Proteome of mature osteoclasts derived in culture from CD11b-high bone marrow precursors of inflamed mice (rows 1–501 of 3511)

Ly6C-high CD11b-high monocytes were sorted from the bone marrow of chronically inflamed mice and cultured with M-CSF and RANKL to form osteoclasts. Mature osteoclasts, defined as cells with three or more nuclei, were then isolated from the cultures by flow sorting on a DNA stain. Osteoclasts resorb bone using a V-type proton pump and secreted proteases such as cathepsin K.

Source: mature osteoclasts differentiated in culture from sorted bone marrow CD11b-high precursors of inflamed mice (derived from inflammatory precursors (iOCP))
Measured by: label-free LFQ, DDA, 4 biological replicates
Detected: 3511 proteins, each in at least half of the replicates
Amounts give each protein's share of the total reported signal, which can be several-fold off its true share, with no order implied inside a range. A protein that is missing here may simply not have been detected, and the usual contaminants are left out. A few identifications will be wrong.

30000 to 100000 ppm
Actg1 (Actin, cytoplasmic 2); Vim (Vimentin).

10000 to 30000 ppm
Atp5f1b (ATP synthase F(1) complex catalytic subunit beta, mitochondrial); Ckb (Creatine kinase B-type); H2bc14/Hist1h2bp/H2bc12/… (Histone H2B type 1-M); H4c1 (Histone H4); Hist1h2ap/Hist1h2ao/Hist1h2an/… (Histone H2A type 1-P); Lmna (Prelamin-A/C); Mdh2 (Malate dehydrogenase, mitochondrial); Plec (Plectin).

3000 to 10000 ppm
Aco2 (Aconitate hydratase, mitochondrial); Acp5 (Tartrate-resistant acid phosphatase type 5); Aldoa (Fructose-bisphosphate aldolase A); Anxa1 (Annexin A1); Atp5f1a (ATP synthase F(1) complex subunit alpha, mitochondrial); Atp6v1a (V-type proton ATPase catalytic subunit A); Atp6v1b2 (V-type proton ATPase subunit B, brain isoform); Calr (Calreticulin); Ctsk (Cathepsin K); Eef1a1 (Elongation factor 1-alpha 1); Eef2 (Elongation factor 2); Eno1 (Alpha-enolase); Flna (Filamin-A); Gapdh (Glyceraldehyde-3-phosphate dehydrogenase); Gsn (Gelsolin); H1-2 (Histone H1.2); H3c2 (Histone H3.2); Hnrnpa2b1 (Heterogeneous nuclear ribonucleoproteins A2/B1); Hsp90ab1 (Heat shock protein HSP 90-beta); Hsp90b1 (Endoplasmin); Hspa5 (Endoplasmic reticulum chaperone BiP); Hspa8 (Heat shock cognate 71 kDa protein); Hspa9 (Stress-70 protein, mitochondrial); Hspd1 (60 kDa heat shock protein, mitochondrial).
Lcp1 (Plastin-2); Msn (Moesin); Myh9 (Myosin-9); P4hb (Protein disulfide-isomerase); Pdia3 (Protein disulfide-isomerase A3); Pgk1 (Phosphoglycerate kinase 1); Pkm (Pyruvate kinase PKM); Ppia (Peptidyl-prolyl cis-trans isomerase A); Slc25a5 (ADP/ATP translocase 2); Tkt (Transketolase); Tln1 (Talin-1).

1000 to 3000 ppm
Acaa2 (3-ketoacyl-CoA thiolase, mitochondrial); Acat1 (Acetyl-CoA acetyltransferase, mitochondrial); Acta1 (Actin, alpha skeletal muscle); Actb (Actin, cytoplasmic 1); Actn1 (Alpha-actinin-1); Actn4 (Alpha-actinin-4); Actr2 (Actin-related protein 2); Actr3 (Actin-related protein 3); Ahnak (AHNAK nucleoprotein); Ak2 (Adenylate kinase 2, mitochondrial); Aldh2 (Aldehyde dehydrogenase, mitochondrial); Anxa2 (Annexin A2); Anxa5 (Annexin A5); Arhgdia (Rho GDP-dissociation inhibitor 1); Arpc1b (Actin-related protein 2/3 complex subunit 1B); Arsb (Arylsulfatase B); Atp1a1 (Sodium/potassium-transporting ATPase subunit alpha-1); Atp5pb (ATP synthase peripheral stalk subunit b, mitochondrial); Atp5pd (ATP synthase peripheral stalk subunit d, mitochondrial); Atp5po (ATP synthase peripheral stalk subunit OSCP, mitochondrial); Atp6v1g1 (V-type proton ATPase subunit G 1).
Atp6v1h (V-type proton ATPase subunit H); Calm3/Calm2/Calm1 (Calmodulin-3); Canx (Calnexin); Cap1 (Adenylyl cyclase-associated protein 1); Capg (Macrophage-capping protein); Cct2 (T-complex protein 1 subunit beta); Cfl1 (Cofilin-1); Ckap4 (Cytoskeleton-associated protein 4); Cltc (Clathrin heavy chain 1); Cox4i1 (Cytochrome c oxidase subunit 4 isoform 1, mitochondrial); Cox5a (Cytochrome c oxidase subunit 5A, mitochondrial); Cs (Citrate synthase, mitochondrial); Cse1l (Exportin-2); Cstb (Cystatin-B); Ctsa (Lysosomal protective protein); Ctsb (Cathepsin B); Ctsd (Cathepsin D); Ctsz (Cathepsin Z); Cycs (Cytochrome c, somatic); Dld (Dihydrolipoyl dehydrogenase, mitochondrial); Dync1h1 (Cytoplasmic dynein 1 heavy chain 1).
Eef1g (Elongation factor 1-gamma); Eif4a1 (Eukaryotic initiation factor 4A-I); Erp29 (Endoplasmic reticulum resident protein 29); Esd (S-formylglutathione hydrolase); Gdi2 (Rab GDP dissociation inhibitor beta); Glud1 (Glutamate dehydrogenase 1, mitochondrial); Gm20390 (Nucleoside diphosphate kinase); Got2 (Aspartate aminotransferase, mitochondrial); Gpi (Glucose-6-phosphate isomerase); Gusb (Beta-glucuronidase); H1-5 (Histone H1.5); Hadha (Trifunctional enzyme subunit alpha, mitochondrial); Hexb (Beta-hexosaminidase subunit beta); Hnrnpa1 (Heterogeneous nuclear ribonucleoprotein A1); Hnrnpa3 (Heterogeneous nuclear ribonucleoprotein A3); Hnrnpl (Heterogeneous nuclear ribonucleoprotein L); Hnrnpm (Heterogeneous nuclear ribonucleoprotein M); Hnrnpu (Heterogeneous nuclear ribonucleoprotein U); Hsp90aa1 (Heat shock protein HSP 90-alpha); Hspe1 (10 kDa heat shock protein, mitochondrial); Idh2 (Isocitrate dehydrogenase [NADP], mitochondrial).
Idh3a (Isocitrate dehydrogenase [NAD] subunit alpha, mitochondrial); Idh3b (Isocitrate dehydrogenase); Immt (MICOS complex subunit Mic60); Iqgap1 (Ras GTPase-activating-like protein IQGAP1); Lasp1 (LIM and SH3 domain protein 1); Ldha (L-lactate dehydrogenase A chain); Lgals3 (Galectin-3); Lmnb1 (Lamin-B1); Mdh1 (Malate dehydrogenase, cytoplasmic); Mmp9 (Matrix metalloproteinase-9); Mvp (Major vault protein); Mybbp1a (Myb-binding protein 1A); Myl6 (Myosin light polypeptide 6); Myof (Myoferlin); Ncl (Nucleolin); Npm1 (Nucleophosmin); Ogdh (2-oxoglutarate dehydrogenase complex component E1); Oxct1 (Succinyl-CoA:3-ketoacid coenzyme A transferase 1, mitochondrial); Pdhb (Pyruvate dehydrogenase E1 component subunit beta, mitochondrial); Pfn1 (Profilin-1); Pgam1 (Phosphoglycerate mutase 1).
Pgd (6-phosphogluconate dehydrogenase, decarboxylating); Phb1 (Prohibitin 1); Phb2 (Prohibitin-2); Prdx1 (Peroxiredoxin-1); Rab1a (Ras-related protein Rab-1A); Rab7a (Ras-related protein Rab-7a); Rac2 (Ras-related C3 botulinum toxin substrate 2); Rack1 (Small ribosomal subunit protein RACK1); Rpl13 (Large ribosomal subunit protein eL13); Rpl3 (Large ribosomal subunit protein uL3); Rpl4 (Large ribosomal subunit protein uL4); Rpl6 (Large ribosomal subunit protein eL6); Rpl7 (Large ribosomal subunit protein uL30); Rpl7a (Large ribosomal subunit protein eL8); Rplp0 (Large ribosomal subunit protein uL10); Rpn1 (Dolichyl-diphosphooligosaccharide--protein glycosyltransferase subunit 1); Rps18 (Small ribosomal subunit protein uS13); Rps19 (Small ribosomal subunit protein eS19); Rps27a/Ubb/Ubc (Ubiquitin-ribosomal protein eS31 fusion protein); Rps3 (Small ribosomal subunit protein uS3); Rps3a (Small ribosomal subunit protein eS1).
Rps4x (Small ribosomal subunit protein eS4); Rps7 (Small ribosomal subunit protein eS7); Rps8 (Small ribosomal subunit protein eS8); Rpsa (Small ribosomal subunit protein uS2); Rrbp1 (Ribosome-binding protein 1); S100a4 (Protein S100-A4); Sdha (Succinate dehydrogenase [ubiquinone] flavoprotein subunit, mitochondrial); Serbp1 (SERPINE1 mRNA-binding protein 1); Slc25a3 (Solute carrier family 25 member 3); Slc37a2 (Glucose-6-phosphate exchanger SLC37A2); Snd1 (Staphylococcal nuclease domain-containing protein 1); Sod1 (Superoxide dismutase [Cu-Zn]); Tagln2 (Transgelin-2); Taldo1 (Transaldolase); Tcirg1 (V-type proton ATPase subunit a); Tfrc (Transferrin receptor protein 1); Tpi1 (Triosephosphate isomerase); Tpm3-rs7 (Tropomyosin 3, related sequence 7); Tuba1b (Tubulin alpha-1B chain); Tubb4b (Tubulin beta-4B chain); Tufm (Elongation factor Tu, mitochondrial).
Uqcrc1 (Cytochrome b-c1 complex subunit 1, mitochondrial); Uqcrc2 (Cytochrome b-c1 complex subunit 2, mitochondrial); Vcp (Transitional endoplasmic reticulum ATPase); Vdac1 (Non-selective voltage-gated ion channel VDAC1); Vdac2 (Non-selective voltage-gated ion channel VDAC2); Wdr1 (WD repeat-containing protein 1); Ybx1 (Y-box-binding protein 1); Ywhaz (14-3-3 protein zeta/delta).

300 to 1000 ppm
Acaa1a/Acaa1b (3-ketoacyl-CoA thiolase A, peroxisomal); Acadl (Long-chain specific acyl-CoA dehydrogenase, mitochondrial); Acadm (Medium-chain specific acyl-CoA dehydrogenase, mitochondrial); Acads (Short-chain specific acyl-CoA dehydrogenase, mitochondrial); Acadvl (Very long-chain specific acyl-CoA dehydrogenase, mitochondrial); Aifm1 (Apoptosis-inducing factor 1, mitochondrial); Akr1a1 (Aldo-keto reductase family 1 member A1); Akr1b1 (Aldo-keto reductase family 1 member B1); Akr1b8 (Aldose reductase-related protein 2); Anxa4 (Annexin A4); Arcn1 (Coatomer subunit delta); Arf1/Arf3/Arf2 (ADP-ribosylation factor 1); Arhgdib (Rho GDP-dissociation inhibitor 2).
Arl8b (ADP-ribosylation factor-like protein 8B); Arpc2 (Actin-related protein 2/3 complex subunit 2); Arpc3 (Actin-related protein 2/3 complex subunit 3); Arpc4 (Actin-related protein 2/3 complex subunit 4); Arpc5 (Actin-related protein 2/3 complex subunit 5); Asah1 (Acid ceramidase); Atic (Bifunctional purine biosynthesis protein ATIC); Atp2a2 (Sarcoplasmic/endoplasmic reticulum calcium ATPase 2); Atp5f1c (ATP synthase F(1) complex subunit gamma, mitochondrial); Atp5f1d (ATP synthase F(1) complex subunit delta, mitochondrial); Atp5f1e (ATP synthase F(1) complex subunit epsilon, mitochondrial); Atp5if1 (ATPase inhibitor, mitochondrial); Atp5me (ATP synthase F(0) complex subunit e, mitochondrial).
Atp5mf (ATP synthase F(0) complex subunit f, mitochondrial); Atp5mg (ATP synthase F(0) complex subunit g, mitochondrial); Atp5pf (ATP synthase peripheral stalk subunit F6, mitochondrial); Atp6v0c (V-type proton ATPase 16 kDa proteolipid subunit c); Atp6v0d2 (V-type proton ATPase subunit d 2); Atp6v1c1 (V-type proton ATPase subunit C 1); Atp6v1d (V-type proton ATPase subunit D); Atp6v1e1 (V-type proton ATPase subunit E 1); Bcap31 (B-cell receptor-associated protein 31); Bcat2 (Branched-chain-amino-acid aminotransferase, mitochondrial); Bdh1 (D-beta-hydroxybutyrate dehydrogenase, mitochondrial); Ca2 (Carbonic anhydrase 2); Calu (Calumenin).
Capza1 (F-actin-capping protein subunit alpha-1); Capza2 (F-actin-capping protein subunit alpha-2); Capzb (F-actin-capping protein subunit beta); Cat (Catalase); Cct3 (T-complex protein 1 subunit gamma); Cct4 (T-complex protein 1 subunit delta); Cct5 (T-complex protein 1 subunit epsilon); Cct6a (T-complex protein 1 subunit zeta); Cct7 (T-complex protein 1 subunit eta); Cct8 (T-complex protein 1 subunit theta); Cd44 (CD44 antigen); Cd68 (Macrosialin); Cdc42 (Cell division control protein 42 homolog).
Chchd3 (MICOS complex subunit Mic19); Chd8 (Chromodomain-helicase-DNA-binding protein 8); Clic4 (Chloride intracellular channel protein 4); Copa (Coatomer subunit alpha); Copb2 (Coatomer subunit beta'); Coro1a (Coronin-1A); Coro1c (Coronin-1C); Cox5b (Cytochrome c oxidase subunit 5B, mitochondrial); Cox6b1 (Cytochrome c oxidase subunit 6B1); Cox6c (Cytochrome c oxidase subunit 6C); Cyb5r3 (NADH-cytochrome b5 reductase 3); Cyc1 (Cytochrome c1, heme protein, mitochondrial); Cyp2s1 (Cytochrome P450 2S1).
Dars1 (Aspartate--tRNA ligase, cytoplasmic); Ddx21 (Nucleolar RNA helicase 2); Ddx3x/D1Pas1 (ATP-dependent RNA helicase DDX3X); Ddx5 (Probable ATP-dependent RNA helicase DDX5); Dhx15 (ATP-dependent RNA helicase DHX15); Dhx9 (ATP-dependent RNA helicase A); Dlat (Dihydrolipoyllysine-residue acetyltransferase component of pyruvate dehydrogenase complex, mitochondrial); Dlst (Dihydrolipoyllysine-residue succinyltransferase component of 2-oxoglutarate dehydrogenase complex, mitochondrial); Dstn (Destrin); Eef1d (Elongation factor 1-delta); Efhd2 (EF-hand domain-containing protein D2); Ehd1 (EH domain-containing protein 1); Eif2s1 (Eukaryotic translation initiation factor 2 subunit 1).
Eif2s3x/Eif2s3y (Eukaryotic translation initiation factor 2 subunit 3, X-linked); Eif3a (Eukaryotic translation initiation factor 3 subunit A); Eif3b (Eukaryotic translation initiation factor 3 subunit B); Eif4b (Eukaryotic translation initiation factor 4B); Eif4g1 (Eukaryotic translation initiation factor 4 gamma 1); Eif5a/Eif5a2 (Eukaryotic translation initiation factor 5A-1); Elavl1 (ELAV-like protein 1); Eprs1 (Bifunctional glutamate/proline--tRNA ligase); Erp44 (Endoplasmic reticulum resident protein 44); Etfa (Electron transfer flavoprotein subunit alpha, mitochondrial); Etfb (Electron transfer flavoprotein subunit beta); Etfdh (Electron transfer flavoprotein-ubiquinone oxidoreductase, mitochondrial); Fbl (rRNA 2'-O-methyltransferase fibrillarin).
Fermt3 (Fermitin family homolog 3); Fh (Fumarate hydratase, mitochondrial); Fkbp4 (Peptidyl-prolyl cis-trans isomerase FKBP4); Fth1 (Ferritin heavy chain); Ftl1 (Ferritin light chain 1); Fus (RNA-binding protein FUS); G3bp1 (Ras GTPase-activating protein-binding protein 1); Ganab (Neutral alpha-glucosidase AB); Gars1 (Glycine--tRNA ligase); Glg1 (Golgi apparatus protein 1); Gm6793 (Heterogeneous nuclear ribonucleoprotein A3); Gnai2 (Guanine nucleotide-binding protein G(i) subunit alpha-2); Gnb1 (Guanine nucleotide-binding protein G(I)/G(S)/G(T) subunit beta-1).
Gns (N-acetylglucosamine-6-sulfatase); Got1 (Aspartate aminotransferase, cytoplasmic); Gpnmb (Transmembrane glycoprotein NMB); Grpel1 (GrpE protein homolog 1, mitochondrial); H1-1 (Histone H1.1); H1-4 (Histone H1.4); H2ac20/Hist2h2aa1 (Histone H2A type 2-C); Hadhb (Trifunctional enzyme subunit beta, mitochondrial); Hcls1 (Hematopoietic lineage cell-specific protein); Hexa (Beta-hexosaminidase subunit alpha); Hk1 (Hexokinase-1); Hmgb1 (High mobility group protein B1); Hmgb2 (High mobility group protein B2).
Hmox2 (Heme oxygenase 2); Hnrnpab (Heterogeneous nuclear ribonucleoprotein A/B); Hnrnpc (Heterogeneous nuclear ribonucleoproteins C1/C2); Hnrnpd (Heterogeneous nuclear ribonucleoprotein D0); Hnrnpf (Heterogeneous nuclear ribonucleoprotein F); Hnrnph1 (Heterogeneous nuclear ribonucleoprotein H); Hnrnpk (Heterogeneous nuclear ribonucleoprotein K); Hnrnpul2 (Heterogeneous nuclear ribonucleoprotein U-like protein 2); Hsd17b10 (3-hydroxyacyl-CoA dehydrogenase type-2); Hsd17b12 (Very-long-chain 3-oxoacyl-CoA reductase); Hspa4 (Heat shock 70 kDa protein 4); Hyou1 (Hypoxia up-regulated protein 1); Idh3g (Isocitrate dehydrogenase [NAD] subunit gamma 1, mitochondrial).
Ifi30 (Gamma-interferon-inducible lysosomal thiol reductase); Igf2r (Cation-independent mannose-6-phosphate receptor); Itgav (Integrin alpha-V); Itgb2 (Integrin beta-2); Itgb3 (Integrin beta-3); Khsrp (Far upstream element-binding protein 2); Kidins220 (Kinase D-interacting substrate of 220 kDa); Kpnb1 (Importin subunit beta-1); Ldhb (L-lactate dehydrogenase B chain); Letm1 (Mitochondrial proton/calcium exchanger protein); Lgals1 (Galectin-1); Lrpprc (Leucine-rich PPR motif-containing protein, mitochondrial); Lrrc59 (Leucine-rich repeat-containing protein 59).
Lyz2 (Lysozyme C-2); M6pr (Cation-dependent mannose-6-phosphate receptor); Macf1 (Microtubule-actin cross-linking factor 1, isoforms 1/2/3/4); Macroh2a1 (Core histone macro-H2A.1); Matr3 (Matrin-3); Mpp1 (55 kDa erythrocyte membrane protein); Mrpl12 (Large ribosomal subunit protein bL12m); Mrps5 (Small ribosomal subunit protein uS5m); Mt3 (Metallothionein-3); Mtco2 (Cytochrome c oxidase subunit 2); Myo1b (Unconventional myosin-Ib); Myo1d (Unconventional myosin-Id); Myo1e (Unconventional myosin-Ie).
Naglu (Alpha-N-acetylglucosaminidase); Ndufa4 (Cytochrome c oxidase subunit NDUFA4); Ndufa8 (NADH dehydrogenase [ubiquinone] 1 alpha subcomplex subunit 8); Ndufa9 (NADH dehydrogenase [ubiquinone] 1 alpha subcomplex subunit 9, mitochondrial); Ndufs1 (NADH-ubiquinone oxidoreductase 75 kDa subunit, mitochondrial); Ndufv1 (NADH dehydrogenase [ubiquinone] flavoprotein 1, mitochondrial); Niban2 (Protein Niban 2); Nono (Non-POU domain-containing octamer-binding protein); Nop56 (Nucleolar protein 56); Npc2 (NPC intracellular cholesterol transporter 2); Nsf (Vesicle-fusing ATPase); Nsun2 (RNA cytosine C(5)-methyltransferase NSUN2); Nucb1 (Nucleobindin-1).
Numa1 (Nuclear mitotic apparatus protein 1); Oat (Ornithine aminotransferase, mitochondrial); Osbpl8 (Oxysterol-binding protein-related protein 8); Oxr1 (Oxidation resistance protein 1); Pa2g4 (Proliferation-associated protein 2G4); Pabpc1 (Polyadenylate-binding protein 1); Park7 (Parkinson disease protein 7 homolog); Pcbp1 (Poly(rC)-binding protein 1); Pdcd6ip (Programmed cell death 6-interacting protein); Pdha1 (Pyruvate dehydrogenase E1 component subunit alpha, somatic form, mitochondrial); Pdia4 (Protein disulfide-isomerase A4); Pdia6 (Protein disulfide-isomerase A6); Pdxk (Pyridoxal kinase).
Plin3 (Perilipin-3); Por (NADPH--cytochrome P450 reductase); Ppib (Peptidyl-prolyl cis-trans isomerase B); Ppp2r1a (Serine/threonine-protein phosphatase 2A 65 kDa regulatory subunit A alpha isoform); Prdx2 (Peroxiredoxin-2); Prdx3 (Thioredoxin-dependent peroxide reductase, mitochondrial); Prdx4 (Peroxiredoxin-4); Prkcsh (Glucosidase 2 subunit beta); Prpf19 (Pre-mRNA-processing factor 19); Prpf8 (Pre-mRNA-processing-splicing factor 8); Psma1 (Proteasome subunit alpha type-1); Psma7 (Proteasome subunit alpha type-7); Psmc2 (26S proteasome regulatory subunit 7).
Psmc3 (26S proteasome regulatory subunit 6A); Psmc4 (26S proteasome regulatory subunit 6B); Psmd1 (26S proteasome non-ATPase regulatory subunit 1); Psmd2 (26S proteasome non-ATPase regulatory subunit 2); Psmd3 (26S proteasome non-ATPase regulatory subunit 3); Pstpip1 (Proline-serine-threonine phosphatase-interacting protein 1); Ptbp1 (Polypyrimidine tract-binding protein 1); Ptma (Prothymosin alpha); Ptpn6 (Tyrosine-protein phosphatase non-receptor type 6); Rab10 (Ras-related protein Rab-10); Rab14 (Ras-related protein Rab-14); Rab1b (Ras-related protein Rab-1B); Rab5c (Ras-related protein Rab-5C).
Rab6a (Ras-related protein Rab-6A); Ran (GTP-binding nuclear protein Ran); Rap1b (Ras-related protein Rap-1b); Rbm3 (RNA-binding protein 3); Rbmxl1 (RNA binding motif protein, X-linked-like-1); Rhoa (Transforming protein RhoA); Rpl10/Rpl10l (Large ribosomal subunit protein uL16); Rpl10a (Large ribosomal subunit protein uL1); Rpl11 (Large ribosomal subunit protein uL5); Rpl12 (Large ribosomal subunit protein uL11); Rpl14 (Large ribosomal subunit protein eL14); Rpl15 (Large ribosomal subunit protein eL15); Rpl17 (Large ribosomal subunit protein uL22).
Rpl18 (Large ribosomal subunit protein eL18); Rpl18a (Large ribosomal subunit protein eL20); Rpl19 (Large ribosomal subunit protein eL19); Rpl21 (Large ribosomal subunit protein eL21); Rpl23 (Large ribosomal subunit protein uL14); Rpl23a (Large ribosomal subunit protein uL23); Rpl24 (Large ribosomal subunit protein eL24); Rpl26 (Large ribosomal subunit protein uL24); Rpl27 (Large ribosomal subunit protein eL27); Rpl27a (Large ribosomal subunit protein uL15); Rpl28 (Large ribosomal subunit protein eL28); Rpl29 (Large ribosomal subunit protein eL29); Rpl30 (Large ribosomal subunit protein eL30).
Rpl31 (Large ribosomal subunit protein eL31); Rpl32 (Large ribosomal subunit protein eL32); Rpl34 (Large ribosomal subunit protein eL34); Rpl35 (Large ribosomal subunit protein uL29); Rpl5 (Large ribosomal subunit protein uL18); Rpl8 (Large ribosomal subunit protein uL2); Rplp1 (Large ribosomal subunit protein P1); Rplp2 (Large ribosomal subunit protein P2); Rpn2 (Dolichyl-diphosphooligosaccharide--protein glycosyltransferase subunit 2); Rps10 (Small ribosomal subunit protein eS10); Rps11 (Small ribosomal subunit protein uS17); Rps12 (Small ribosomal subunit protein eS12); Rps13 (Small ribosomal subunit protein uS15).
Rps14 (Small ribosomal subunit protein uS11); Rps15a (Small ribosomal subunit protein uS8); Rps16 (Small ribosomal subunit protein uS9); Rps17 (Small ribosomal subunit protein eS17); Rps2 (Small ribosomal subunit protein uS5); Rps20 (Small ribosomal subunit protein uS10); Rps23 (Small ribosomal subunit protein uS12); Rps25 (Small ribosomal subunit protein eS25); Rps27l (Small ribosomal subunit protein eS27-like); Rps5 (Small ribosomal subunit protein uS7); Rps6 (Small ribosomal subunit protein eS6); Rps9 (Small ribosomal subunit protein uS4); Rtn4 (Reticulon-4).
S100a10 (Protein S100-A10); S100a11 (Protein S100-A11); Sacm1l (Phosphatidylinositol-3-phosphatase SAC1); Scin (Scinderin); Sdhb (Succinate dehydrogenase [ubiquinone] iron-sulfur subunit, mitochondrial); Sec61b (Protein transport protein Sec61 subunit beta); Septin2 (Septin-2); Septin7 (Septin-7); Sf3b1 (Splicing factor 3B subunit 1); Sf3b3 (Splicing factor 3B subunit 3); Sfpq (Splicing factor, proline- and glutamine-rich); Sgpl1 (Sphingosine-1-phosphate lyase 1); Sh3bgrl3 (SH3 domain-binding glutamic acid-rich-like protein 3).
Shmt2 (Serine hydroxymethyltransferase, mitochondrial); Shtn1 (Shootin-1); Slc25a11 (Mitochondrial 2-oxoglutarate/malate carrier protein); Slc25a4 (ADP/ATP translocase 1); Sod2 (Superoxide dismutase [Mn], mitochondrial); Src (Proto-oncogene tyrosine-protein kinase Src); Srrm2 (Serine/arginine repetitive matrix protein 2); Srsf3 (Serine/arginine-rich splicing factor 3); Stip1 (Stress-induced-phosphoprotein 1); Suclg1 (Succinate--CoA ligase [ADP/GDP-forming] subunit alpha, mitochondrial); Syk (Tyrosine-protein kinase SYK); Syncrip (Heterogeneous nuclear ribonucleoprotein Q); Tardbp (TAR DNA-binding protein 43).
Tcp1 (T-complex protein 1 subunit alpha); Tmed10 (Transmembrane emp24 domain-containing protein 10); Tns3 (Tensin-3); Tpm4 (Tropomyosin alpha-4 chain); Tpr (Nucleoprotein TPR); Trap1 (Heat shock protein 75 kDa, mitochondrial); Trim28 (Transcription intermediary factor 1-beta); Tubb5 (Tubulin beta-5 chain); Tubb6 (Tubulin beta-6 chain); Twf2 (Twinfilin-2); Txn (Thioredoxin); Uap1l1 (UDP-N-acetylhexosamine pyrophosphorylase-like protein 1); Uba1 (Ubiquitin-like modifier-activating enzyme 1).
Uchl1 (Ubiquitin carboxyl-terminal hydrolase isozyme L1); Uggt1 (UDP-glucose:glycoprotein glucosyltransferase 1); Uqcrb (Cytochrome b-c1 complex subunit 7); Uqcrq (Cytochrome b-c1 complex subunit 8); Usp14 (Ubiquitin carboxyl-terminal hydrolase 14); Usp48 (Ubiquitin carboxyl-terminal hydrolase 48); Vamp8 (Vesicle-associated membrane protein 8); Vapa (Vesicle-associated membrane protein-associated protein A); Vars1 (Valine--tRNA ligase); Vcl (Vinculin); Vdac3 (Non-selective voltage-gated ion channel VDAC3); Vwa8 (von Willebrand factor A domain-containing protein 8); Ywhab (14-3-3 protein beta/alpha).
Ywhae (14-3-3 protein epsilon); Ywhag (14-3-3 protein gamma); Ywhah (14-3-3 protein eta).

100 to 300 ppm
Atp6v0d1 (V-type proton ATPase subunit d 1); Clic1 (Chloride intracellular channel protein 1); Cndp2 (Cytosolic non-specific dipeptidase); Cyb5b (Cytochrome b5 type B); Ndufa10 (NADH dehydrogenase [ubiquinone] 1 alpha subcomplex subunit 10, mitochondrial); Psmc5 (26S proteasome regulatory subunit 8); Rnpep (Aminopeptidase B).

Cathepsin K, TRAP, creatine kinase B and V-type proton ATPase subunits rank among the most abundant proteins. Mitochondrial ATP synthase subunits and malate dehydrogenase are also highly ranked, reflecting the mitochondria-rich nature of osteoclasts.